# Soluble protein fraction from size-exclusion chromatography of human ovarian cancer ascites

Ascites is fluid that builds up in the peritoneal cavity, and many patients with high-grade serous ovarian carcinoma have it at diagnosis. Cell-free ascites was concentrated and passed through a size-exclusion column. Vesicles elute early, and the later fraction collected here holds the bulk of free soluble protein, so it serves as a background of non-vesicular proteins. A few samples came from benign control fluids such as ovarian hyperstimulation ascites.

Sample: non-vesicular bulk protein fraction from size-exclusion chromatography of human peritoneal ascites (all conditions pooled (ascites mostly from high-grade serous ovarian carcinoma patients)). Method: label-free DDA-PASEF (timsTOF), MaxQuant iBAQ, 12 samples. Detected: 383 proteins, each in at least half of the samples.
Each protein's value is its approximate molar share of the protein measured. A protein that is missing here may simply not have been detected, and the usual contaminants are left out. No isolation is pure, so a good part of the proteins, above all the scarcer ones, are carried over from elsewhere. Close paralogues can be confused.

| rank | symbol | share (ppm) | detected in | usual location |
| --- | --- | --- | --- | --- |
| 1 | IGKC | 210000 | 12/12 | secreted and cell membrane |
| 2 | ALB | 110000 | 12/12 | secreted |
| 3 | IGHG1 | 100000 | 12/12 | secreted and cell membrane |
| 4 | HP | 51000 | 12/12 | secreted |
| 5 | SERPINA1 | 31000 | 12/12 | secreted and endoplasmic reticulum |
| 6 | HBA1 | 30000 | 12/12 |  |
| 7 | IGLC2 | 28000 | 12/12 | secreted and cell membrane |
| 8 | IGHG2 | 26000 | 12/12 | secreted and cell membrane |
| 9 | HBB | 25000 | 12/12 |  |
| 10 | IGLL5/IGLC1 | 24000 | 12/12 | secreted |
| 11 | IGHA1 | 23000 | 12/12 | secreted and cell membrane |
| 12 | APOA2 | 23000 | 12/12 | secreted |
| 13 | APOA1 | 22000 | 12/12 | secreted |
| 14 | FGB | 22000 | 12/12 | secreted |
| 15 | FGG | 20000 | 12/12 | secreted |
| 16 | IGHM | 17000 | 12/12 | secreted and cell membrane |
| 17 | ORM1 | 14000 | 12/12 | secreted |
| 18 | TF | 12000 | 12/12 | secreted |
| 19 | IGHG3 | 10000 | 12/12 | secreted and cell membrane |
| 20 | C3 | 10000 | 12/12 | secreted and cell surface |
| 21 | A2M | 9000 | 12/12 | secreted |
| 22 | IGHG4 | 6400 | 12/12 | secreted and cell membrane |
| 23 | SERPINA3 | 5900 | 12/12 | secreted |
| 24 | FGA | 5500 | 12/12 | secreted |
| 25 | IGHV3OR16-9 | 5200 | 12/12 |  |
| 26 | HPX | 4700 | 12/12 | secreted |
| 27 | CP | 4500 | 12/12 | secreted |
| 28 | IGKV3-20 | 4300 | 12/12 | secreted and cell membrane |
| 29 | IGLV2-11 | 4200 | 10/12 | secreted and cell membrane |
| 30 | IGKV4-1 | 4100 | 12/12 | secreted and cell membrane |
| 31 | SERPING1 | 3900 | 12/12 | secreted |
| 32 | APOB | 3700 | 12/12 | cytoplasm and secreted |
| 33 | C4B | 3200 | 12/12 | secreted and synapse |
| 34 | APOC1 | 3100 | 12/12 | secreted |
| 35 | C4BPA | 3000 | 12/12 | secreted |
| 36 | FN1 | 2800 | 12/12 | secreted and extracellular space |
| 37 | CFH | 2700 | 12/12 | secreted |
| 38 | A1BG | 2700 | 12/12 | secreted |
| 39 | C1QC | 2600 | 12/12 | secreted and cell surface |
| 40 | SAA4 | 2500 | 12/12 | secreted |
| 41 | SERPINC1 | 2300 | 12/12 | secreted and extracellular space |
| 42 | AHSG | 2300 | 12/12 | secreted |
| 43 | APOE | 2200 | 12/12 | secreted and extracellular space |
| 44 | IGHV3-30-3 | 2200 | 12/12 | secreted and cell membrane |
| 45 | IGLV1-51 | 2100 | 12/12 | secreted and cell membrane |
| 46 | APOC2 | 2100 | 12/12 | secreted |
| 47 | ORM2 | 2100 | 12/12 | secreted |
| 48 | IGLV3-10 | 2000 | 12/12 | secreted and cell membrane |
| 49 | C1QB | 2000 | 12/12 | secreted and cell surface |
| 50 | ITIH4 | 1900 | 12/12 | secreted |
| 51 | APOD | 1900 | 12/12 | secreted |
| 52 | PON1 | 1800 | 12/12 | secreted and extracellular space |
| 53 | GC | 1800 | 12/12 | secreted |
| 54 | ITIH1 | 1800 | 12/12 | secreted |
| 55 | CLU | 1800 | 12/12 | secreted and cytoplasm |
| 56 | ITIH2 | 1700 | 12/12 | secreted |
| 57 | TTR | 1600 | 12/12 | secreted and cytoplasm |
| 58 | C1QA | 1600 | 12/12 | secreted and cell surface |
| 59 | CFB | 1500 | 12/12 | secreted and cell surface |
| 60 | IGKV2D-29/IGKV2-29 | 1500 | 12/12 | secreted and cell membrane |
| 61 | APOC3 | 1500 | 11/12 | secreted |
| 62 | IGKV1-5 | 1300 | 12/12 | secreted and cell membrane |
| 63 | IGKV1-33/IGKV1D-33 | 1300 | 12/12 | secreted and cell membrane |
| 64 | HRG | 1300 | 12/12 | secreted |
| 65 | C1S | 1200 | 12/12 | secreted and cell surface |
| 66 | AMBP | 1200 | 12/12 | secreted and endoplasmic reticulum |
| 67 | IGHV4-38-2 | 1100 | 12/12 | secreted and cell membrane |
| 68 | KNG1 | 1100 | 12/12 | secreted and extracellular space |
| 69 | IGLV3-9 | 1000 | 12/12 | secreted and cell membrane |
| 70 | S100A9 | 1000 | 12/12 | secreted and cytoplasm |
| 71 | IGKV3-11/IGKV3D-11 | 990 | 12/12 | secreted and cell membrane |
| 72 | KLKB1 | 980 | 12/12 | secreted |
| 73 | IGHV3-21 | 960 | 12/12 | secreted and cell membrane |
| 74 | JCHAIN | 960 | 12/12 | secreted |
| 75 | IGKV1-8/IGKV1-9 | 950 | 12/12 | secreted and cell membrane |
| 76 | ACTG1 | 940 | 12/12 | cytoplasm and cytoskeleton |
| 77 | IGHV5-51 | 940 | 12/12 | secreted and cell membrane |
| 78 | SERPINF2 | 930 | 12/12 | secreted |
| 79 | C1R | 910 | 12/12 | secreted and cell surface |
| 80 | SERPIND1 | 900 | 12/12 |  |
| 81 | LUM | 880 | 12/12 | secreted and extracellular space |
| 82 | IGLV3-19 | 850 | 12/12 | secreted and cell membrane |
| 83 | APOH | 850 | 12/12 | secreted |
| 84 | LRG1 | 800 | 12/12 | secreted |
| 85 | SAA1 | 780 | 12/12 | secreted |
| 86 | IGLV3-16 | 780 | 10/12 | secreted and cell membrane |
| 87 | HPR | 780 | 12/12 | secreted |
| 88 | PLG | 770 | 12/12 | secreted |
| 89 | PROS1 | 760 | 12/12 | secreted |
| 90 | C4BPB | 750 | 12/12 | secreted |
| 91 | CRP | 740 | 11/12 | secreted |
| 92 | C8G | 730 | 12/12 | secreted and target cell membrane |
| 93 | APOL1 | 720 | 12/12 | secreted |
| 94 | F2 | 720 | 12/12 | secreted and extracellular space |
| 95 | APOA4 | 710 | 12/12 | secreted |
| 96 | IGLV1-40 | 690 | 12/12 | secreted and cell membrane |
| 97 | IGKV1-17 | 680 | 12/12 | secreted and cell membrane |
| 98 | C5 | 680 | 12/12 | secreted and target cell membrane |
| 99 | LGALS3BP | 660 | 12/12 | secreted and extracellular space |
| 100 | VTN | 650 | 12/12 | secreted and extracellular space |
| 101 | IGLV1-47 | 650 | 12/12 | secreted and cell membrane |
| 102 | IGHV2-5 | 590 | 11/12 | secreted and cell membrane |
| 103 | IGLV3-21 | 590 | 11/12 | secreted and cell membrane |
| 104 | IGHV3-9 | 580 | 12/12 | secreted and cell membrane |
| 105 | GSN | 570 | 12/12 | cytoplasm and cytoskeleton |
| 106 | APCS | 570 | 12/12 | secreted |
| 107 | IGLV4-69 | 520 | 12/12 | secreted and cell membrane |
| 108 | IGLC7 | 510 | 11/12 | secreted and cell membrane |
| 109 | GAPDH | 510 | 12/12 | cytoplasm and cytosol |
| 110 | AGT | 500 | 12/12 | secreted |
| 111 | S100A8 | 490 | 11/12 | secreted and cytoplasm |
| 112 | IGLV2-23 | 490 | 9/12 | secreted and cell membrane |
| 113 | APOM | 480 | 12/12 | secreted |
| 114 | IGLL1 | 480 | 12/12 | endoplasmic reticulum and secreted |
| 115 | C9 | 470 | 12/12 | secreted and target cell membrane |
| 116 | FCN3 | 430 | 12/12 | secreted |
| 117 | IGHV1-3 | 430 | 11/12 | secreted and cell membrane |
| 118 | PLTP | 430 | 12/12 | secreted and nucleus |
| 119 | C8B | 420 | 12/12 | secreted and target cell membrane |
| 120 | IGHV1-18 | 420 | 10/12 | secreted and cell membrane |
| 121 | SERPINF1 | 400 | 12/12 | secreted and melanosome |
| 122 | C8A | 390 | 12/12 | secreted and target cell membrane |
| 123 | HBD | 320 | 10/12 |  |
| 124 | CFI | 310 | 12/12 | secreted and extracellular space |
| 125 | FTL | 310 | 12/12 | cytoplasmic vesicle and autophagosome |
| 126 | AZGP1 | 300 | 12/12 | secreted |
| 127 | ITIH3 | 300 | 12/12 | secreted |
| 128 | IGLV6-57 | 290 | 10/12 | secreted and cell membrane |
| 129 | H2AC11/H2AC14/H2AJ/… | 290 | 12/12 | nucleus and chromosome |
| 130 | IGHV1-2 | 280 | 12/12 | secreted and cell membrane |
| 131 | IGHV3-48 | 280 | 7/12 | secreted and cell membrane |
| 132 | IGHV3-49 | 270 | 12/12 | secreted and cell membrane |
| 133 | IGHV3-72 | 270 | 12/12 | secreted and cell membrane |
| 134 | LBP | 270 | 12/12 | secreted and cytoplasmic granule membrane |
| 135 | APOF | 250 | 12/12 | secreted |
| 136 | PZP | 240 | 12/12 | secreted |
| 137 | CD5L | 240 | 12/12 | secreted and cytoplasm |
| 138 | IGHV1-24 | 220 | 12/12 | secreted and cell membrane |
| 139 | IGHV1-69D | 210 | 12/12 | secreted and cell membrane |
| 140 | IGKV1-16 | 210 | 10/12 | secreted and cell membrane |
| 141 | C6 | 210 | 12/12 | secreted and target cell membrane |
| 142 | ABCF1 | 200 | 12/12 | cytoplasm and nucleus |
| 143 | SERPINA6 | 200 | 12/12 | secreted |
| 144 | H4C1 | 200 | 9/12 | nucleus and chromosome |
| 145 | IGKV3-15 | 200 | 11/12 | secreted and cell membrane |
| 146 | KRT8 | 200 | 11/12 | cytoplasm and nucleus |
| 147 | ACTC1 | 200 | 12/12 | cytoplasm and cytoskeleton |
| 148 | ADIPOQ | 190 | 12/12 | secreted |
| 149 | AFM | 190 | 12/12 | secreted |
| 150 | CFHR1 | 190 | 12/12 | secreted |
| 151 | PGLYRP2 | 180 | 12/12 | secreted and membrane |
| 152 | VIM | 180 | 11/12 | cytoplasm and cytoskeleton |
| 153 | IGHV3-38 | 170 | 12/12 | secreted and cell membrane |
| 154 | DEFA3/DEFA1 | 170 | 9/12 | secreted |
| 155 | CDK3 | 170 | 6/12 |  |
| 156 | CPN2 | 170 | 12/12 | secreted |
| 157 | IGFALS | 160 | 12/12 | secreted and extracellular space |
| 158 | IGKV1D-39/IGKV1-39 | 160 | 11/12 | secreted and cell membrane |
| 159 | FBLN1 | 150 | 12/12 | secreted and extracellular space |
| 160 | C7 | 150 | 12/12 | secreted and target cell membrane |
| 161 | IGLV7-46/IGLV7-43 | 150 | 6/12 | secreted and cell membrane |
| 162 | IGHV3-23 | 150 | 12/12 | secreted and cell membrane |
| 163 | IGHA2 | 140 | 11/12 | secreted and cell membrane |
| 164 | TUBA1B | 140 | 11/12 | cytoplasm and cytoskeleton |
| 165 | C2 | 140 | 12/12 | secreted and cell surface |
| 166 | IGHV2-26 | 140 | 12/12 | secreted and cell membrane |
| 167 | IGKV1-27 | 140 | 12/12 | secreted and cell membrane |
| 168 | IGLV8-61 | 130 | 11/12 | secreted and cell membrane |
| 169 | IGKV2-24/IGKV2D-24 | 130 | 8/12 | secreted and cell membrane |
| 170 | UCHL3 | 120 | 10/12 | cytoplasm |
| 171 | KRT19 | 110 | 11/12 |  |
| 172 | IGHV1-46 | 110 | 11/12 | secreted and cell membrane |
| 173 | CPN1 | 110 | 12/12 | secreted and extracellular space |
| 174 | SAA2 | 110 | 7/12 | secreted |
| 175 | IGKV2-30/IGKV2D-30 | 110 | 11/12 | secreted and cell membrane |
| 176 | SERPINA4 | 110 | 12/12 | secreted |
| 177 | IGKV6D-21 | 110 | 12/12 | secreted and cell membrane |
| 178 | TUBB4B | 110 | 10/12 | cytoplasm and cytoskeleton |
| 179 | IGKV1-13/IGKV1D-13 | 110 | 10/12 | secreted and cell membrane |
| 180 | IGHV3-43 | 100 | 11/12 | secreted and cell membrane |
| 181 | POSTN | 100 | 12/12 | Golgi and secreted |
| 182 | IGKV1D-8 | 98 | 9/12 | secreted and cell membrane |
| 183 | IGHV3-11 | 97 | 11/12 | secreted and cell membrane |
| 184 | IGKV1D-16 | 95 | 9/12 | secreted and cell membrane |
| 185 | APOC4 | 94 | 10/12 | secreted |
| 186 | KRT18 | 94 | 11/12 | nucleus and cytoplasm |
| 187 | CLEC3B | 93 | 12/12 | secreted |
| 188 | FCN2 | 92 | 11/12 | secreted |
| 189 | YWHAZ | 88 | 12/12 | cytoplasm and melanosome |
| 190 | IGHV3-15 | 87 | 11/12 | secreted and cell membrane |
| 191 | S100A6 | 83 | 10/12 | nucleus and cytoplasm |
| 192 | CD14 | 81 | 12/12 | cell membrane and secreted |
| 193 | IGHD | 77 | 9/12 | secreted and cell membrane |
| 194 | IGLV2-18 | 77 | 6/12 | secreted and cell membrane |
| 195 | IGHV3-73 | 71 | 10/12 | secreted and cell membrane |
| 196 | IGKV3-7 | 70 | 10/12 | secreted and cell membrane |
| 197 | ALDOA | 68 | 12/12 | cytoplasm and myofibril |
| 198 | H2BC9/H2BC15/H2BC4/… | 66 | 6/12 | nucleus and chromosome |
| 199 | MASP1 | 65 | 12/12 | secreted |
| 200 | EEF1A1/EEF1A1P5 | 64 | 11/12 | cytoplasm and nucleus |
| 201 | HSP90AA1 | 64 | 12/12 | nucleus and cytoplasm |
| 202 | NAMPT | 63 | 10/12 | nucleus and cytoplasm |
| 203 | SERPINA7 | 62 | 9/12 | secreted |
| 204 | PKM | 62 | 12/12 | cytoplasm and nucleus |
| 205 | F12 | 59 | 12/12 | secreted |
| 206 | HSPA8 | 58 | 11/12 | cytoplasm and melanosome |
| 207 | CPB2 | 58 | 12/12 | secreted |
| 208 | IGHV3-35 | 57 | 6/12 | secreted and cell membrane |
| 209 | EFEMP1 | 54 | 12/12 | secreted and extracellular space |
| 210 | HABP2 | 53 | 12/12 | secreted |
| 211 | IGKV1-12/IGKV1D-12 | 53 | 6/12 | secreted and cell membrane |
| 212 | MYL6 | 53 | 10/12 |  |
| 213 | CALM3/CALM2/CALM1 | 52 | 11/12 | cytoplasm and cytoskeleton |
| 214 | S100A11 | 51 | 8/12 | cytoplasm and nucleus |
| 215 | RBP4 | 51 | 9/12 | secreted |
| 216 | IGLC3 | 49 | 6/12 | secreted and cell membrane |
| 217 | IGHV6-1 | 49 | 7/12 | secreted and cell membrane |
| 218 | IGHV3-38-3 | 49 | 10/12 | secreted and cell membrane |
| 219 | IGHV2-70D | 48 | 9/12 | secreted and cell membrane |
| 220 | IGLV4-60 | 48 | 8/12 | secreted and cell membrane |
| 221 | LDHA | 46 | 11/12 | cytoplasm |
| 222 | ENO1 | 45 | 11/12 | cytoplasm and cell membrane |
| 223 | PRG4 | 44 | 12/12 | secreted |
| 224 | FTH1 | 42 | 9/12 | cytoplasm and lysosome |
| 225 | HBG1 | 42 | 6/12 |  |
| 226 | TPI1 | 40 | 9/12 | cytoplasm |
| 227 | ACTN4 | 40 | 11/12 | nucleus and cytoplasm |
| 228 | FKBP4 | 38 | 6/12 | cytoplasm and cytosol |
| 229 | BCHE | 38 | 11/12 | secreted |
| 230 | IGHV3-53/IGHV3-66 | 38 | 8/12 | secreted and cell membrane |
| 231 | IGHV3-20 | 37 | 8/12 | secreted and cell membrane |
| 232 | TUBB | 37 | 11/12 | cytoplasm and cytoskeleton |
| 233 | LDHB | 36 | 8/12 | cytoplasm and mitochondrion |
| 234 | IGHV1-8 | 35 | 7/12 | secreted and cell membrane |
| 235 | FCGBP | 34 | 12/12 | secreted |
| 236 | C1RL | 34 | 12/12 | secreted |
| 237 | HSPB1 | 34 | 8/12 | cytoplasm and nucleus |
| 238 | TGFBI | 33 | 12/12 | secreted and extracellular space |
| 239 | ECM1 | 33 | 12/12 | secreted and extracellular space |
| 240 | IGHV3-13 | 32 | 7/12 | secreted and cell membrane |
| 241 | CCDC88A | 30 | 7/12 | cell membrane and cytoplasm |
| 242 | IGHV3-33 | 30 | 8/12 | secreted and cell membrane |
| 243 | ACTB | 30 | 10/12 | cytoplasm and cytoskeleton |
| 244 | HBE1 | 29 | 6/12 |  |
| 245 | C4A | 29 | 11/12 | secreted and synapse |
| 246 | ARF1/ARF3 | 28 | 8/12 | Golgi and synapse |
| 247 | GPX3 | 27 | 9/12 | secreted |
| 248 | IGHV3-74 | 26 | 7/12 | secreted and cell membrane |
| 249 | QSOX1 | 26 | 12/12 | Golgi and secreted |
| 250 | IGHV1OR15-1 | 26 | 9/12 |  |
| 251 | SHBG | 25 | 11/12 | secreted |
| 252 | F13B | 23 | 12/12 | secreted |
| 253 | MASP2 | 23 | 11/12 | secreted |
| 254 | VWF | 23 | 11/12 | secreted and extracellular space |
| 255 | ATRN | 23 | 12/12 | cell membrane and secreted |
| 256 | LMNA | 23 | 11/12 | nucleus and nucleoplasm |
| 257 | HSPA1A/HSPA1B | 22 | 9/12 | cytoplasm and nucleus |
| 258 | CFHR3 | 22 | 10/12 | secreted |
| 259 | CFL1 | 20 | 8/12 | nucleus and cytoplasm |
| 260 | CAMP | 20 | 12/12 | secreted and vesicle |
| 261 | YWHAE | 19 | 7/12 | nucleus and cytoplasm |
| 262 | CFP | 19 | 9/12 | secreted |
| 263 | HSP90AB1 | 19 | 12/12 | cytoplasm and melanosome |
| 264 | CAP1 | 19 | 11/12 | cell membrane |
| 265 | PSMB3 | 19 | 7/12 | cytoplasm and nucleus |
| 266 | PGK1 | 18 | 8/12 | cytoplasm and cytosol |
| 267 | A0A0G2JRQ6 | 18 | 7/12 |  |
| 268 | KRT7 | 18 | 6/12 | cytoplasm |
| 269 | KIF5B | 18 | 6/12 | cytoplasm and cytoskeleton |
| 270 | VASN | 18 | 12/12 | membrane and secreted |
| 271 | PCOLCE | 17 | 12/12 | secreted |
| 272 | CLIC1 | 17 | 10/12 | nucleus and cytoplasm |
| 273 | CYB5R3 | 15 | 6/12 | endoplasmic reticulum and mitochondrion |
| 274 | SELENOP | 15 | 8/12 | secreted |
| 275 | HSPA5 | 15 | 8/12 | endoplasmic reticulum and melanosome |
| 276 | iRT-fusion-cRAP | 15 | 7/12 |  |
| 277 | HSPG2 | 14 | 12/12 | secreted and extracellular space |
| 278 | LPA | 14 | 11/12 |  |
| 279 | SERPINA10 | 14 | 11/12 | secreted |
| 280 | BTD | 14 | 11/12 | secreted and extracellular space |
| 281 | TPM4 | 13 | 8/12 | cytoplasm and cytoskeleton |
| 282 | PLXDC2 | 13 | 12/12 | membrane |
| 283 | MYH9 | 13 | 10/12 | cytoplasm and cytoskeleton |
| 284 | CLTC | 13 | 10/12 | cytoplasmic vesicle membrane and membrane |
| 285 | COL1A2 | 13 | 11/12 | secreted and extracellular space |
| 286 | YWHAQ | 12 | 8/12 | cytoplasm |
| 287 | LAMC1 | 12 | 12/12 | secreted and extracellular space |
| 288 | GPI | 11 | 8/12 | cytoplasm and secreted |
| 289 | SOD3 | 11 | 8/12 | secreted and extracellular space |
| 290 | SLC1A1 | 11 | 6/12 | cell membrane and apical cell membrane |
| 291 | F13A1 | 10 | 8/12 | cytoplasm and secreted |
| 292 | PSMA5 | 10 | 6/12 | cytoplasm and nucleus |
| 293 | YWHAB | 10 | 7/12 | cytoplasm and melanosome |
| 294 | CAT | 10 | 6/12 | peroxisome |
| 295 | RPLP0/RPLP0P6 | 9.8 | 9/12 | nucleus and cytoplasm |
| 296 | CTSB | 9.8 | 6/12 | lysosome and melanosome |
| 297 | VCP | 9.5 | 6/12 | cytoplasm and cytosol |
| 298 | PSMB2 | 9.4 | 7/12 | cytoplasm and nucleus |
| 299 | CUL7 | 9.1 | 9/12 | cytoplasm and cytoskeleton |
| 300 | MARCO | 8.9 | 11/12 | cell membrane |
| 301 | CD163 | 8.7 | 12/12 | secreted and cell membrane |
| 302 | COL6A1 | 8.6 | 10/12 | secreted and extracellular space |
| 303 | RAB1A | 8.6 | 6/12 | Golgi and endoplasmic reticulum |
| 304 | FLNA | 8.6 | 10/12 | cytoplasm and cell cortex |
| 305 | COMP | 8.3 | 7/12 | secreted and extracellular space |
| 306 | CD44 | 8.3 | 12/12 | cell membrane and cell projection |
| 307 | TPM3 | 8.3 | 6/12 | cytoplasm and cytoskeleton |
| 308 | ANKRD28 | 7.9 | 9/12 | nucleus and nucleoplasm |
| 309 | F9 | 7.8 | 8/12 | secreted |
| 310 | PCYOX1 | 7.5 | 10/12 | lysosome |
| 311 | MPO | 7.3 | 6/12 | lysosome |
| 312 | TNC | 7.2 | 9/12 | secreted and extracellular space |
| 313 | EIF4A1 | 7 | 6/12 | cytoplasm and perinuclear region |
| 314 | F11 | 6.9 | 9/12 | secreted |
| 315 | LGALS3 | 6.9 | 8/12 | cytoplasm and nucleus |
| 316 | F10 | 6.7 | 8/12 | secreted |
| 317 | APMAP | 6.7 | 6/12 | membrane |
| 318 | COL1A1 | 6.6 | 12/12 | secreted and extracellular space |
| 319 | RACK1 | 6.2 | 7/12 | cell membrane and cytoplasm |
| 320 | GIT1 | 6.1 | 7/12 | cytoplasm and synapse |
| 321 | DPYSL2 | 6.1 | 7/12 | cytoplasm and cytosol |
| 322 | GPLD1 | 5.8 | 8/12 | secreted |
| 323 | PSMA6 | 5.6 | 6/12 | cytoplasm and nucleus |
| 324 | ALDOC | 5.1 | 6/12 |  |
| 325 | VCAM1 | 5 | 11/12 | cell membrane and secreted |
| 326 | LCP1 | 4.9 | 8/12 | cytoplasm and cytoskeleton |
| 327 | PIGR | 4.9 | 6/12 | cell membrane and secreted |
| 328 | COL3A1 | 4.7 | 10/12 | secreted and extracellular space |
| 329 | COL6A3 | 4.6 | 11/12 | secreted and extracellular space |
| 330 | LCN2 | 4.6 | 6/12 | secreted and cytoplasmic granule lumen |
| 331 | GOLM1 | 4.6 | 10/12 | Golgi |
| 332 | EEF2 | 4.5 | 8/12 | cytoplasm and nucleus |
| 333 | AGRN | 4.4 | 8/12 | secreted and extracellular space |
| 334 | KCTD12 | 4.4 | 6/12 | presynaptic cell membrane and postsynaptic cell membrane |
| 335 | SPARCL1 | 4.3 | 8/12 | secreted and extracellular space |
| 336 | CNDP1 | 4.2 | 8/12 | secreted |
| 337 | TKT | 4.2 | 7/12 |  |
| 338 | HGFAC | 4.1 | 10/12 | secreted |
| 339 | PCLO | 3.9 | 6/12 | presynaptic active zone |
| 340 | MAN1A1 | 3.8 | 7/12 | Golgi |
| 341 | ABI3BP | 3.8 | 9/12 | secreted |
| 342 | SVEP1 | 3.6 | 10/12 | secreted and nucleus |
| 343 | WARS1 | 3.6 | 6/12 | cytoplasm |
| 344 | MMP2 | 3.5 | 6/12 | secreted and extracellular space |
| 345 | ACTN1 | 3.5 | 9/12 | cytoplasm and cytoskeleton |
| 346 | PFKP | 3.3 | 8/12 | cytoplasm |
| 347 | RBM25 | 3.1 | 6/12 | nucleus and cytoplasm |
| 348 | TLN1 | 3.1 | 8/12 | cell projection and ruffle membrane |
| 349 | GP1BA | 3.1 | 7/12 | membrane |
| 350 | IQGAP1 | 3 | 11/12 | cell membrane and nucleus |
| 351 | IGFBP3 | 3 | 7/12 | secreted and nucleus |
| 352 | MXRA5 | 2.7 | 9/12 | secreted |
| 353 | LAMB1 | 2.6 | 8/12 | secreted and extracellular space |
| 354 | VSIG4 | 2.5 | 6/12 | membrane |
| 355 | DSG2 | 2.5 | 6/12 | cell membrane and cell junction |
| 356 | CCT6A | 2.4 | 6/12 | cytoplasm |
| 357 | PLA2G7 | 2.3 | 10/12 | secreted and extracellular space |
| 358 | CTSG | 2.3 | 6/12 | cell membrane and cytoplasmic granule |
| 359 | CETP | 2.2 | 6/12 | secreted |
| 360 | BASP1 | 2.1 | 6/12 | cell membrane and cell projection |
| 361 | IDH1 | 2.1 | 10/12 | cytoplasm and cytosol |
| 362 | TPP1 | 2 | 6/12 | lysosome and melanosome |
| 363 | XRCC5 | 2 | 7/12 | nucleus and nucleolus |
| 364 | F5 | 2 | 9/12 | secreted |
| 365 | LTF | 1.9 | 6/12 | secreted and cytoplasmic granule |
| 366 | MUC5B | 1.8 | 9/12 | secreted |
| 367 | THBS4 | 1.8 | 6/12 | endoplasmic reticulum and sarcoplasmic reticulum |
| 368 | VCL | 1.4 | 7/12 | cell membrane and cell junction |
| 369 | LTBP2 | 1.4 | 9/12 | secreted and extracellular space |
| 370 | COL5A1 | 1.4 | 7/12 | secreted and extracellular space |
| 371 | TTN | 1.3 | 9/12 | cytoplasm and nucleus |
| 372 | NCL | 1.3 | 6/12 | nucleus and nucleolus |
| 373 | SPTAN1 | 1.3 | 6/12 | cytoplasm and cytoskeleton |
| 374 | LAMA4 | 1.1 | 7/12 | secreted and extracellular space |
| 375 | DSP | 0.85 | 11/12 | cell junction and desmosome |
| 376 | VPS13A | 0.62 | 6/12 | mitochondrion and endoplasmic reticulum |
| 377 | PXDN | 0.56 | 6/12 | secreted and extracellular space |
| 378 | CROCC | 0.5 | 7/12 | cytoplasm and cytoskeleton |
| 379 | CAND1 | 0.49 | 6/12 | cytoplasm and nucleus |
| 380 | ITPR1 | 0.43 | 6/12 | endoplasmic reticulum and cytoplasmic vesicle |
| 381 | TNXB | 0.36 | 7/12 | secreted and extracellular space |
| 382 | KTN1 | 0.33 | 6/12 | endoplasmic reticulum |
| 383 | PLEC | 0.15 | 7/12 | cytoplasm and cytoskeleton |

Immunoglobulins, albumin, haptoglobin, alpha-1-antitrypsin, apolipoproteins, fibrinogen and complement rank highest, so the fraction closely resembles plasma. Hemoglobin chains are prominent, which points to blood in fluid collected during surgery.